**CAT (Catalase) in Felis catus [A0ABI7Z787]**

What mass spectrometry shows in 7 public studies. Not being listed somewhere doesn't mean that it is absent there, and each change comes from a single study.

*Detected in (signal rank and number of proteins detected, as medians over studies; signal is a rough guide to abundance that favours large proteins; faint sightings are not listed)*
  renal cortex: no. 110 of 2600 (1 study)
  adipose tissue: no. 44 of 350 (1 study)
  renal medulla: no. 130 of 2400 (1 study)
  blood: no. 37 of 55 (1 study)
  blood serum: no. 400 of 1600 (1 study)
  connective tissue: no. 460 of 1800 (1 study)
  heart: no. 270 of 530 (1 study)
  brain: no. 470 of 1300 (1 study)
  skeletal muscle: no. 790 of 2100 (1 study)
  oocytes: no. 1800 of 3200 (1 study)